Caenorhabditis elegans CELE_F54D5.12 D-2-hydroxyglutarate dehydrogenase, mitochondrial [G5EE46]

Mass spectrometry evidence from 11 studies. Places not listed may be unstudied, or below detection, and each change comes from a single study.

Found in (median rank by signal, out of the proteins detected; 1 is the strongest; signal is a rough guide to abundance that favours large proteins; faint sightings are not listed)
- whole organism — no. 400 of 4100 (2 studies, 340 to 450)
- young adult — no. 650 of 5200 (2 studies, 360 to 930)
- adult worm — no. 820 of 2100 (1 study)
- whole body — no. 1400 of 5100 (3 studies, 1000 to 1800)
- dauer larva — no. 1400 of 3100 (1 study)
- larva — no. 1800 of 3300 (1 study)

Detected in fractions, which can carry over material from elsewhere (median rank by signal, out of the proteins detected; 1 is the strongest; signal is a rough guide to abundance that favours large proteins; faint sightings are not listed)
- whole-animal lysate, soluble fraction — no. 490 of 4000 (1 study)

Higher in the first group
- added Sip1 vs no added chaperone, in insoluble fraction of lysate from non-synchronized hsp-17 deletion Caenorhabditis elegans heated at 37 °C: 3.7-fold (n=4)
- daf-2(e1370) vs wild type, both at day 15 of adulthood, in whole adult C. elegans worms: 2.4-fold (n=4)

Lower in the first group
- adult day 10 vs adult day 5, in single whole adult Caenorhabditis elegans worms: 2.1-fold (n=10)
- UV-B (60 mJ/cm2, 6 h) vs mock treatment, in whole L1 larvae of Caenorhabditis elegans (wild type N2): 1.6-fold (n=5)
- day 15 vs day 1 of adulthood, wild type, in whole adult C. elegans worms: 2.6-fold (n=4)
- tif-1A RNAi vs control RNAi at adult day 12, in whole adult Caenorhabditis elegans worms fed E. coli HT115: 1.5-fold (n=5)
- ncl-1 RNAi vs control RNAi at adult day 2, in whole adult Caenorhabditis elegans worms fed E. coli HT115: 2.2-fold (n=5)
- ncl-1 RNAi vs control RNAi at adult day 6, in whole adult Caenorhabditis elegans worms fed E. coli HT115: 2.6-fold (n=5)
- ncl-1 RNAi vs control RNAi at adult day 12, in whole adult Caenorhabditis elegans worms fed E. coli HT115: 1.8-fold (n=5)
- adult day 12 vs adult day 2, both control RNAi, in whole adult Caenorhabditis elegans worms fed E. coli HT115: 1.5-fold (n=5)